== Endou Uridylate-specific endoribonuclease, Mus musculus ==

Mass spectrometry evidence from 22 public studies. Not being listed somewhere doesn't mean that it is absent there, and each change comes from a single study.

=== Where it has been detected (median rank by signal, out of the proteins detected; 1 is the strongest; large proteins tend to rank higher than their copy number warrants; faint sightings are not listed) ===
saliva: no. 190 of 2700 (1 study)
paw skin: no. 420 of 6900 (2 studies, 290 to 550)
back skin: no. 450 of 3600 (1 study)
skin: no. 720 of 2700 (3 studies, 510 to 1200)
forepaw: no. 870 of 3500 (1 study)
thymus: no. 2000 of 7800 (3 studies, 740 to 4200)
stomach: no. 3400 of 7700 (3 studies, 3200 to 5200)
thalamus: no. 3800 of 8800 (1 study)
hypothalamus: no. 3900 of 6000 (1 study)
T cells: no. 4100 of 6100 (1 study)
brain: no. 4400 of 6800 (2 studies, 4300 to 4500)

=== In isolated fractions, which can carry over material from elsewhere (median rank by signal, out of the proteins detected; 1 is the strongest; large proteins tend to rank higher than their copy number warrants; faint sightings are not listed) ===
placenta, extracellular vesicles: no. 190 of 1200 (1 study)

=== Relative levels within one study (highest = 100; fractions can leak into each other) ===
thymus 100
paw skin 100

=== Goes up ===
splenic CD23+ B cells from mice, purified and stimulated in vitro; TLR9 ligand added vs none, in wild-type B cells stimulated with anti-IgM and anti-CD40: 1.5x (n=4)
splenic CD23+ B cells from mice, purified and stimulated in vitro; TLR9 ligand added vs none, in Rock1 knockout B cells stimulated with anti-IgM and anti-CD40: 1.7x (n=4)
brain of C57BL/6J mice; 4 weeks vs 1 week of age: quantified only in 4 weeks (n=9)
forepaws of mice; RDEB vs wild type, 10 weeks old: 2.8x (n=3)
back skin of adult mice; imiquimod with vehicle gel vs vehicle gel only: 4.4x (n=6)

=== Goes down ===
membrane fraction of bone marrow cells from INR leukemic mice co-cultured with bone marrow endothelial cells; Compound 27 Elovl1 inhibitor (7 days) vs vehicle: 3.9x (n=3)
back skin of mice; old vs young: 1.3x (n=4)

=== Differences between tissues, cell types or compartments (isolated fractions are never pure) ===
Mus musculus; thymus vs spleen: quantified only in thymus (n=3)